**Rattus norvegicus Spesp1 (Sperm equatorial segment protein 1)**

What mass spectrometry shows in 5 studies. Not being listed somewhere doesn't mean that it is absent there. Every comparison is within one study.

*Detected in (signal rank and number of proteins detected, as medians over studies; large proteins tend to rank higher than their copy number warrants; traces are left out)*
- spermatids  rank 490 of 4200 (1 study)
- spermatocytes  rank 610 of 4300 (1 study)
- testis  rank 1300 of 3000 (4 studies, 840 to 1900)

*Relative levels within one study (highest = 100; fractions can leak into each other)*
- testis 100, lung 30

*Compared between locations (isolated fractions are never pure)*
- testis vs liver, both fresh frozen, in Rattus norvegicus: quantified only in testis frozen (n=4)